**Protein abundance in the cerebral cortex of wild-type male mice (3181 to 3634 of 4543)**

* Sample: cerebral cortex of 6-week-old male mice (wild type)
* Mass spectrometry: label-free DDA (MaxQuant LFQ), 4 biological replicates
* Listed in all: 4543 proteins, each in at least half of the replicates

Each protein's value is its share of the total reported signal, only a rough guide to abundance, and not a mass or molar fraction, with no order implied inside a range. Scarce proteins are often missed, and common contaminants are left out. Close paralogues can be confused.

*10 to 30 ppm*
* Abcb9 – ABC-type oligopeptide transporter ABCB9
* Abhd10 – Palmitoyl-protein thioesterase ABHD10, mitochondrial
* Abl2 – Tyrosine-protein kinase ABL2
* Acads – Short-chain specific acyl-CoA dehydrogenase, mitochondrial
* Acbd3 – Golgi resident protein GCP60
* Acot1 – Acyl-coenzyme A thioesterase 1
* Acot2 – Acyl-coenzyme A thioesterase 2, mitochondrial
* Acp2 – Lysosomal acid phosphatase
* Actl6a – Actin-like protein 6A
* Adam10 – Disintegrin and metalloproteinase domain-containing protein 10
* Adcy5 – Adenylate cyclase type 5
* Adgrb2 – Adhesion G protein-coupled receptor B2
* Aftph – Aftiphilin
* Agap1 – Arf-GAP with GTPase, ANK repeat and PH domain-containing protein 1
* Agfg2 – Arf-GAP domain and FG repeat-containing protein 2
* Agrn – Agrin
* Aida – Axin interactor, dorsalization-associated protein
* Akap1 – A-kinase anchor protein 1, mitochondrial
* Akt1s1 – Proline-rich AKT1 substrate 1
* Aldh3b1 – Aldehyde dehydrogenase family 3 member B1
* Amigo1 – Amphoterin-induced protein 1
* Ankmy2 – Ankyrin repeat and MYND domain-containing protein 2
* Ankrd46 – Ankyrin repeat domain-containing protein 46
* Anpep – Aminopeptidase N
* Ap1s2 – AP-1 complex subunit sigma-2
* Apc – Adenomatous polyposis coli protein
* Apoa4 – Apolipoprotein A-IV
* Appl2 – DCC-interacting protein 13-beta
* Arc – Activity-regulated cytoskeleton-associated protein
* Arfgef1 – Brefeldin A-inhibited guanine nucleotide-exchange protein 1
* Arfip1 – Arfaptin-1
* Arglu1 – Arginine and glutamate-rich protein 1
* Arhgap21 – Rho GTPase-activating protein 21
* Arhgap23 – Rho GTPase-activating protein 23
* Arhgef12 – Rho guanine nucleotide exchange factor 12
* Arih1 – E3 ubiquitin-protein ligase ARIH1
* Arpc1b – Actin-related protein 2/3 complex subunit 1B
* Arpin – Arpin
* Arsa – Arylsulfatase A
* Asic1 – Acid-sensing ion channel 1
* Atg16l1 – Autophagy-related protein 16-1
* Atg2b – Autophagy-related protein 2 homolog B
* Atg9a – Autophagy-related protein 9A
* Atl3 – Atlastin-3
* Atp13a1 – Endoplasmic reticulum transmembrane helix translocase
* Atp2c1 – Calcium-transporting ATPase type 2C member 1
* Babam1 – BRISC and BRCA1-A complex member 1
* Bad – Bcl2-associated agonist of cell death
* Bag4 – BAG family molecular chaperone regulator 4
* Bcam – Basal cell adhesion molecule
* Bcas2 – Pre-mRNA-splicing factor SPF27
* Becn1 – Beclin-1
* Bid – BH3-interacting domain death agonist
* Bmerb1 – bMERB domain-containing protein 1
* Bpnt2 – Golgi-resident adenosine 3',5'-bisphosphate 3'-phosphatase
* Brk1 – Protein BRICK1
* Ca1 – Carbonic anhydrase 1
* Ca10 – Carbonic anhydrase-related protein 10
* Cacna2d2 – Voltage-dependent calcium channel subunit alpha-2/delta-2
* Cad – Multifunctional protein CAD
* Camlg – Guided entry of tail-anchored proteins factor CAMLG
* Camsap1 – Calmodulin-regulated spectrin-associated protein 1
* Capn1 – Calpain-1 catalytic subunit
* Cbl – E3 ubiquitin-protein ligase CBL
* Ccdc88a – Girdin
* Ccdc93 – Coiled-coil domain-containing protein 93
* Ccz1 – Vacuolar fusion protein CCZ1 homolog
* Cd99l2 – CD99 antigen-like protein 2
* Cdc23 – Cell division cycle protein 23 homolog
* Cdh11 – Cadherin-11
* Cdk16 – Cyclin-dependent kinase 16
* Cdk17 – Cyclin-dependent kinase 17
* Cdk18 – Cyclin-dependent kinase 18
* Cdkn1b – Cyclin-dependent kinase inhibitor 1B
* Cert1 – Ceramide transfer protein
* Ces1c – Carboxylesterase 1C
* Chd4 – Chromodomain-helicase-DNA-binding protein 4
* Chmp1b2/Clec2f/Chmp1b1 – Charged multivesicular body protein 1B2
* Chn1 – N-chimaerin
* Ciao1 – Probable cytosolic iron-sulfur protein assembly protein CIAO1
* Ciao2b – Cytosolic iron-sulfur assembly component 2B
* Clcn3 – H(+)/Cl(-) exchange transporter 3
* Clic1 – Chloride intracellular channel protein 1
* Clmn – Calmin
* Cluh – Clustered mitochondria protein homolog
* Cmtm4 – CKLF-like MARVEL transmembrane domain-containing protein 4
* Cnpy3 – Protein canopy homolog 3
* Coq8a – Atypical kinase COQ8A, mitochondrial
* Cp – Ceruloplasmin
* Cpeb2 – Cytoplasmic polyadenylation element-binding protein 2
* Cpne7 – Copine-7
* Cpox – Oxygen-dependent coproporphyrinogen-III oxidase, mitochondrial
* Crip1 – Cysteine-rich protein 1
* Csdc2 – Cold shock domain-containing protein C2
* Cstf2 – Cleavage stimulation factor subunit 2
* Ctps1 – CTP synthase 1
* Custos – Protein CUSTOS
* Cyth1 – Cytohesin-1
* Cyth3 – Cytohesin-3
* Ddc – Aromatic-L-amino-acid decarboxylase
* Ddhd1 – Phospholipase DDHD1
* Derl1 – Derlin-1
* Dffa – DNA fragmentation factor subunit alpha
* Dgkd – Diacylglycerol kinase delta
* Dgkq – Diacylglycerol kinase theta
* Dhodh – Dihydroorotate dehydrogenase (quinone), mitochondrial
* Dhx30 – ATP-dependent RNA helicase DHX30
* Diaph1 – Protein diaphanous homolog 1
* Diaph2 – Protein diaphanous homolog 2
* Dkc1 – H/ACA ribonucleoprotein complex subunit DKC1
* Dnajb12 – DnaJ homolog subfamily B member 12
* Dnajc3 – DnaJ homolog subfamily C member 3
* Dock4 – Dedicator of cytokinesis protein 4
* Dock9 – Dedicator of cytokinesis protein 9
* Dpm1 – Dolichol-phosphate mannosyltransferase subunit 1
* Dpp8 – Dipeptidyl peptidase 8
* Dpp9 – Dipeptidyl peptidase 9
* Drg1 – Developmentally-regulated GTP-binding protein 1
* Dtx3 – Probable E3 ubiquitin-protein ligase DTX3
* Dzank1 – Double zinc ribbon and ankyrin repeat-containing protein 1
* Ebp – 3-beta-hydroxysteroid-Delta(8),Delta(7)-isomerase
* Ecpas – Proteasome adapter and scaffold protein ECM29
* Ecsit – Evolutionarily conserved signaling intermediate in Toll pathway, mitochondrial
* Efl1 – Elongation factor-like GTPase 1
* Efnb2 – Ephrin-B2
* Egfr – Epidermal growth factor receptor
* Eif2b2 – Translation initiation factor eIF2B subunit beta
* Epb41 – Protein 4.1
* Ephb2 – Ephrin type-B receptor 2
* Erlec1 – Endoplasmic reticulum lectin 1
* Erlin1 – Erlin-1
* Exoc6 – Exocyst complex component 6
* Extl2 – Exostosin-like 2
* Faim – Fas apoptotic inhibitory molecule 1
* Fam114a2 – Protein FAM114A2
* Fam120c – Constitutive coactivator of PPAR-gamma-like protein 2
* Fam163b – Protein FAM163B
* Fam91a1 – Protein FAM91A1
* Fbxo21 – F-box only protein 21
* Fbxo3 – F-box only protein 3
* Fcsk – L-fucose kinase
* Fdxr – NADPH:adrenodoxin oxidoreductase, mitochondrial
* Ferry3 – FERRY endosomal RAB5 effector complex subunit 3
* Flad1 – FAD synthase
* Fnbp1 – Formin-binding protein 1
* Fry – Protein furry homolog
* Fxr2 – RNA-binding protein FXR2
* Gab1 – GRB2-associated-binding protein 1
* Gar1 – H/ACA ribonucleoprotein complex subunit 1
* Garnl3 – GTPase-activating Rap/Ran-GAP domain-like protein 3
* Gatad2b – Transcriptional repressor p66-beta
* Gba2 – Non-lysosomal glucosylceramidase
* Gcat – 2-amino-3-ketobutyrate coenzyme A ligase, mitochondrial
* Gfod1 – Glucose-fructose oxidoreductase domain-containing protein 1
* Gfus – GDP-L-fucose synthase
* Ghitm – Growth hormone-inducible transmembrane protein
* Glb1 – Beta-galactosidase
* Glyr1 – Cytokine-like nuclear factor N-PAC
* Gmpr2 – GMP reductase 2
* Golga3 – Golgin subfamily A member 3
* Golga4 – Golgin subfamily A member 4
* Golt1b – Vesicle transport protein GOT1B
* Gopc – Golgi-associated PDZ and coiled-coil motif-containing protein
* Gpaa1 – GPI-anchor transamidase component GPAA1
* Gpc4 – Glypican-4
* Gpr162 – Probable G-protein coupled receptor 162
* Gpt – Alanine aminotransferase 1
* Gpt2 – Alanine aminotransferase 2
* Grid1 – Glutamate receptor ionotropic, delta-1
* Grk6 – G protein-coupled receptor kinase 6
* Grsf1 – G-rich sequence factor 1
* Gsdme – Gasdermin-E
* Gspt2 – Eukaryotic peptide chain release factor GTP-binding subunit ERF3B
* Gstt1 – Glutathione S-transferase theta-1
* Gucy1a1 – Guanylate cyclase soluble subunit alpha-1
* Gys1 – Glycogen [starch] synthase, muscle
* Hace1 – E3 ubiquitin-protein ligase HACE1
* Hdac4 – Histone deacetylase 4
* Hdhd3 – Haloacid dehalogenase-like hydrolase domain-containing protein 3
* Heatr5b – HEAT repeat-containing protein 5B
* Herc4 – Probable E3 ubiquitin-protein ligase HERC4
* Hid1 – Protein HID1
* Hsd17b8 – (3R)-3-hydroxyacyl-CoA dehydrogenase
* Hspbp1 – Hsp70-binding protein 1
* Htatsf1 – 17S U2 SnRNP complex component HTATSF1
* Htra2 – Serine protease HTRA2, mitochondrial
* Iba57 – Iron-sulfur cluster assembly factor IBA57, mitochondrial
* Il1rapl1 – Interleukin-1 receptor accessory protein-like 1
* Inpp5j – Phosphatidylinositol 4,5-bisphosphate 5-phosphatase A
* Iqgap2 – Ras GTPase-activating-like protein IQGAP2
* Itgb8 – Integrin beta-8
* Jagn1 – Protein jagunal homolog 1
* Jcad – Junctional cadherin 5-associated protein
* Kcna4 – Potassium voltage-gated channel subfamily A member 4
* Kcnd3 – A-type voltage-gated potassium channel KCND3
* Kcnip2 – A-type potassium channel modulatory protein KCNIP2
* Kcnj4 – Inward rectifier potassium channel 4
* Kcnk1 – Potassium channel subfamily K member 1
* Kit – Mast/stem cell growth factor receptor Kit
* Kpna1 – Importin subunit alpha-5
* Kpna6 – Importin subunit alpha-7
* Lactb2 – Endoribonuclease LACTB2
* Lgi2 – Leucine-rich repeat LGI family member 2
* Lgmn – Legumain
* Lhfpl4 – LHFPL tetraspan subfamily member 4 protein
* Limch1 – LIM and calponin homology domains-containing protein 1
* Lims1 – LIM and senescent cell antigen-like-containing domain protein 1
* Lman2l – VIP36-like protein
* Lmtk2 – Serine/threonine-protein kinase LMTK2
* Lpcat1 – Lysophosphatidylcholine acyltransferase 1
* Lrfn5 – Leucine-rich repeat and fibronectin type-III domain-containing protein 5
* Lrrtm2 – Leucine-rich repeat transmembrane neuronal protein 2
* Lrrtm3 – Leucine-rich repeat transmembrane neuronal protein 3
* Lrrtm4 – Leucine-rich repeat transmembrane neuronal protein 4
* Lrsam1 – E3 ubiquitin-protein ligase LRSAM1
* Lysmd1 – LysM and putative peptidoglycan-binding domain-containing protein 1
* Lzts1 – Leucine zipper putative tumor suppressor 1
* Lzts3 – Leucine zipper putative tumor suppressor 3
* Magi3 – Membrane-associated guanylate kinase, WW and PDZ domain-containing protein 3
* Man2c1 – Alpha-mannosidase 2C1
* Map2k7 – Dual specificity mitogen-activated protein kinase kinase 7
* Map3k5 – Mitogen-activated protein kinase kinase kinase 5
* Map4k3 – Mitogen-activated protein kinase kinase kinase kinase 3
* Map7d2 – MAP7 domain-containing protein 2
* Map9 – Microtubule-associated protein 9
* Mark4 – MAP/microtubule affinity-regulating kinase 4
* Mast1 – Microtubule-associated serine/threonine-protein kinase 1
* Mcam – Cell surface glycoprotein MUC18
* Mcat – Malonyl-CoA-acyl carrier protein transacylase, mitochondrial
* Metap1 – Methionine aminopeptidase 1
* Mgrn1 – E3 ubiquitin-protein ligase MGRN1
* Mia3 – Transport and Golgi organization protein 1 homolog
* Miga1 – Mitoguardin 1
* Mmab – Corrinoid adenosyltransferase MMAB
* Mob1a/Mob1b – MOB kinase activator 1A
* Mprip – Myosin phosphatase Rho-interacting protein
* Mrpl10 – Large ribosomal subunit protein uL10m
* Mrpl15 – Large ribosomal subunit protein uL15m
* Mrpl2 – Large ribosomal subunit protein uL2m
* Mrpl22 – Large ribosomal subunit protein uL22m
* Mrpl27 – Large ribosomal subunit protein bL27m
* Mrpl37 – Large ribosomal subunit protein mL37
* Mrpl39 – Large ribosomal subunit protein mL39
* Mrpl4 – Large ribosomal subunit protein uL4m
* Mrpl45 – Large ribosomal subunit protein mL45
* Mrpl50 – Large ribosomal subunit protein mL50
* Mrpl58 – Large ribosomal subunit protein mL62
* Mrps10 – Small ribosomal subunit protein uS10m
* Mrps17 – Small ribosomal subunit protein uS17m
* Mrps5 – Small ribosomal subunit protein uS5m
* Mrps6 – Small ribosomal subunit protein bS6m
* Mrps9 – Small ribosomal subunit protein uS9m
* Msi2 – RNA-binding protein Musashi homolog 2
* Msmo1 – Methylsterol monooxygenase 1
* Mtmr7 – Phosphatidylinositol-3-phosphate phosphatase MTMR7
* Mtres1 – Mitochondrial transcription rescue factor 1
* Mvk – Mevalonate kinase
* Mycbp – c-Myc-binding protein
* Mycbp2 – E3 ubiquitin-protein ligase MYCBP2
* Myh8 – Myosin-8
* Nat14 – Probable N-acetyltransferase 14
* Nck1 – SH2/SH3 adapter protein Nck1
* Ncoa7 – Nuclear receptor coactivator 7
* Ncstn – Nicastrin
* Nectin3 – Nectin-3
* Nenf – Neudesin
* Nipal3 – NIPA-like protein 3
* Nkiras1 – NF-kappa-B inhibitor-interacting Ras-like protein 1
* Nlgn4l – Neuroligin 4-like
* Noct – Nocturnin
* Nop56 – Nucleolar protein 56
* Nop58 – Nucleolar protein 58
* Npl – N-acetylneuraminate lyase
* Nrbp2 – Nuclear receptor-binding protein 2
* Nt5m – 5'(3')-deoxyribonucleotidase, mitochondrial
* Ntng1 – Netrin-G1
* Nudcd1 – NudC domain-containing protein 1
* Nudt5 – ADP-sugar pyrophosphatase
* Nup155 – Nuclear pore complex protein Nup155
* Nup210 – Nuclear pore membrane glycoprotein 210
* Nup214 – Nuclear pore complex protein Nup214
* Nup62 – Nuclear pore glycoprotein p62
* Nup93 – Nuclear pore complex protein Nup93
* Nup98 – Nuclear pore complex protein Nup98-Nup96
* Ogfr – Opioid growth factor receptor
* Otud7a – OTU domain-containing protein 7A
* Pam – Peptidyl-glycine alpha-amidating monooxygenase
* Pbdc1 – Protein PBDC1
* Pcnp – PEST proteolytic signal-containing nuclear protein
* Pdlim5 – PDZ and LIM domain protein 5
* Pdxdc1 – Pyridoxal-dependent decarboxylase domain-containing protein 1
* Pex11b – Peroxisomal membrane protein 11B
* Pex14 – Peroxisomal membrane protein PEX14
* Pgap1 – GPI inositol-deacylase
* Phf5a – PHD finger-like domain-containing protein 5A
* Pi4k2a – Phosphatidylinositol 4-kinase type 2-alpha
* Pikfyve – 1-phosphatidylinositol 3-phosphate 5-kinase
* Pip4p2 – Type 2 phosphatidylinositol 4,5-bisphosphate 4-phosphatase
* Pisd – Phosphatidylserine decarboxylase proenzyme, mitochondrial
* Plcg1 – 1-phosphatidylinositol 4,5-bisphosphate phosphodiesterase gamma-1
* Plch2 – 1-phosphatidylinositol 4,5-bisphosphate phosphodiesterase eta-2
* Plin3 – Perilipin-3
* Plxna2 – Plexin-A2
* Plxnb2 – Plexin-B2
* Plxnc1 – Plexin-C1
* Pmm2 – Phosphomannomutase 2
* Pnpla8 – Calcium-independent phospholipase A2-gamma
* Pnpt1 – Polyribonucleotide nucleotidyltransferase 1, mitochondrial
* Ppih – Peptidyl-prolyl cis-trans isomerase H
* Ppip5k1 – Inositol hexakisphosphate and diphosphoinositol-pentakisphosphate kinase 1
* Ppp1r12b – Protein phosphatase 1 regulatory subunit 12B
* Ppp1r8 – Nuclear inhibitor of protein phosphatase 1
* Ppp2r2b – Serine/threonine-protein phosphatase 2A 55 kDa regulatory subunit B beta isoform
* Ppp6r1 – Serine/threonine-protein phosphatase 6 regulatory subunit 1
* Pptc7 – Protein phosphatase PTC7 homolog
* Pqbp1 – Polyglutamine-binding protein 1
* Prex2 – Phosphatidylinositol 3,4,5-trisphosphate-dependent Rac exchanger 2 protein
* Prkaa2 – 5'-AMP-activated protein kinase catalytic subunit alpha-2
* Prkra – Interferon-inducible double-stranded RNA-dependent protein kinase activator A
* Prpf31 – U4/U6 small nuclear ribonucleoprotein Prp31
* Prrc1 – Protein PRRC1
* Prrc2a – Protein PRRC2A
* Ptcd3 – Small ribosomal subunit protein mS39
* Ptn – Pleiotrophin
* Ptpmt1 – Phosphatidylglycerophosphatase and protein-tyrosine phosphatase 1
* Ptpn1 – Tyrosine-protein phosphatase non-receptor type 1
* Ptprf – Receptor-type tyrosine-protein phosphatase F
* Pts – 6-pyruvoyl tetrahydrobiopterin synthase
* Rab30 – Ras-related protein Rab-30
* Rab9b – Ras-related protein Rab-9B
* Rabepk – Rab9 effector protein with kelch motifs
* Rabif – Guanine nucleotide exchange factor MSS4
* Ralb – Ras-related protein Ral-B
* Ranbp9 – Ran-binding protein 9
* Rasa3 – Ras GTPase-activating protein 3
* Rbsn – Rabenosyn-5
* Rcan2 – Calcipressin-2
* Rcn1 – Reticulocalbin-1
* Rilpl1 – RILP-like protein 1
* Rims2 – Regulating synaptic membrane exocytosis protein 2
* Rmdn1 – Regulator of microtubule dynamics protein 1
* Rnf123 – E3 ubiquitin-protein ligase RNF123
* Rnf126 – E3 ubiquitin-protein ligase RNF126
* Rnf141 – RING finger protein 141
* Robo2 – Roundabout homolog 2
* Rp2 – Protein XRP2
* Rps6kc1 – Ribosomal protein S6 kinase delta-1
* Rsu1 – Ras suppressor protein 1
* Rtn4r – Reticulon-4 receptor
* Rtn4rl2 – Reticulon-4 receptor-like 2
* Sacs – Sacsin
* Sarm1 – NAD(+) hydrolase SARM1
* Sars2 – Serine--tRNA ligase, mitochondrial
* Scyl1 – N-terminal kinase-like protein
* Sec11a – Signal peptidase complex catalytic subunit SEC11A
* Sec61a2 – Protein transport protein Sec61 subunit alpha isoform 2
* Sec61g – Protein transport protein Sec61 subunit gamma
* Seh1l – Nucleoporin SEH1
* Selenof – Selenoprotein F
* Selenom – Selenoprotein M
* Sema4a – Semaphorin-4A
* Sema4d – Semaphorin-4D
* Serpine2 – Glia-derived nexin
* Serpinh1 – Serpin H1
* Setd3 – Actin-histidine N-methyltransferase
* Shisa4 – Protein shisa-4
* Shisa9 – Protein shisa-9
* Shoc2 – Leucine-rich repeat protein SHOC-2
* Skic8 – Superkiller complex protein 8
* Slc22a17 – Solute carrier family 22 member 17
* Slc4a3 – Anion exchange protein 3
* Slc7a11 – Cystine/glutamate transporter
* Smarcb1 – SWI/SNF-related matrix-associated actin-dependent regulator of chromatin subfamily B member 1
* Smarce1 – SWI/SNF-related matrix-associated actin-dependent regulator of chromatin subfamily E member 1
* Smpd1 – Sphingomyelin phosphodiesterase
* Snx15 – Sorting nexin-15
* Snx16 – Sorting nexin-16
* Sorcs2 – VPS10 domain-containing receptor SorCS2
* Spata2l – Spermatogenesis-associated protein 2-like protein
* Spg7 – Mitochondrial inner membrane m-AAA protease component paraplegin
* Sphkap – A-kinase anchor protein SPHKAP
* Spire1 – Protein spire homolog 1
* Spock2 – Testican-2
* Spred1 – Sprouty-related, EVH1 domain-containing protein 1
* Srp9 – Signal recognition particle 9 kDa protein
* Srsf6 – Serine/arginine-rich splicing factor 6
* Stard10 – START domain-containing protein 10
* Stat3 – Signal transducer and activator of transcription 3
* Stim2 – Stromal interaction molecule 2
* Strbp – Spermatid perinuclear RNA-binding protein
* Suox – Sulfite oxidase, mitochondrial
* Supt5h – Transcription elongation factor SPT5
* Supv3l1 – ATP-dependent RNA helicase SUPV3L1, mitochondrial
* Syvn1 – E3 ubiquitin-protein ligase synoviolin
* Taok2 – Serine/threonine-protein kinase TAO2
* Tbce – Tubulin-specific chaperone E
* Tbcel – Tubulin-specific chaperone cofactor E-like protein
* Tbl2 – Transducin beta-like protein 2
* Tceal5 – Transcription elongation factor A protein-like 5
* Tcerg1 – Transcription elongation regulator 1
* Tcf25 – Ribosome quality control complex subunit TCF25
* Tcp11l1 – T-complex protein 11-like protein 1
* Tgfbrap1 – Transforming growth factor-beta receptor-associated protein 1
* Thsd7a – Thrombospondin type-1 domain-containing protein 7A
* Timm10b – Mitochondrial import inner membrane translocase subunit Tim10 B
* Tinagl1 – Tubulointerstitial nephritis antigen-like
* Tjp2 – Tight junction protein 2
* Tm9sf4 – Transmembrane 9 superfamily member 4
* Tmco1 – Calcium load-activated calcium channel
* Tmeff1 – Tomoregulin-1
* Tmem132a – Transmembrane protein 132A
* Tmem240 – Transmembrane protein 240
* Tmem47 – Transmembrane protein 47
* Tns3/Tns2 – Tensin-3
* Tpm2 – Tropomyosin beta chain
* Traf3 – TNF receptor-associated factor 3
* Trappc2l – Trafficking protein particle complex subunit 2-like protein
* Tsc22d1 – TSC22 domain family protein 1
* Tspan9 – Tetraspanin-9
* Ttc38 – Tetratricopeptide repeat protein 38
* Ttl – Tubulin--tyrosine ligase
* Tusc2 – Tumor suppressor candidate 2
* Ube2b – Ubiquitin-conjugating enzyme E2 B
* Ube2g1 – Ubiquitin-conjugating enzyme E2 G1
* Ublcp1 – Ubiquitin-like domain-containing CTD phosphatase 1
* Ubtf – Nucleolar transcription factor 1
* Uck1 – Uridine-cytidine kinase 1
* Uckl1 – Uridine-cytidine kinase-like 1
* Umps – Uridine 5'-monophosphate synthase
* Uqcc2 – Ubiquinol-cytochrome c reductase complex assembly factor 2
* Urod – Uroporphyrinogen decarboxylase
* Uros – Uroporphyrinogen-III synthase
* Usp10 – Ubiquitin carboxyl-terminal hydrolase 10
* Usp24 – Ubiquitin carboxyl-terminal hydrolase 24
* Usp4 – Ubiquitin carboxyl-terminal hydrolase 4
* Usp47 – Ubiquitin carboxyl-terminal hydrolase 47
* Vac14 – Protein VAC14 homolog
* Vma21 – Vacuolar ATPase assembly integral membrane protein Vma21
* Vps18 – Vacuolar protein sorting-associated protein 18 homolog
* Vps26c – Vacuolar protein sorting-associated protein 26C
* Vps37b – Vacuolar protein sorting-associated protein 37B
* Vps37c – Vacuolar protein sorting-associated protein 37C
* Vti1a – Vesicle transport through interaction with t-SNAREs homolog 1A
* Washc4 – WASH complex subunit 4
* Wdr11 – WD repeat-containing protein 11
* Wdr41 – WD repeat-containing protein 41
* Wdr82 – WD repeat-containing protein 82
* Wipf3 – WAS/WASL-interacting protein family member 3
* Xpo5 – Exportin-5
* Yes1 – Tyrosine-protein kinase Yes
* Yjefn3 – YjeF N-terminal domain-containing protein 3
* Zfyve19 – Abscission/NoCut checkpoint regulator
* Zmpste24 – CAAX prenyl protease 1 homolog
* Zyg11b – Protein zyg-11 homolog B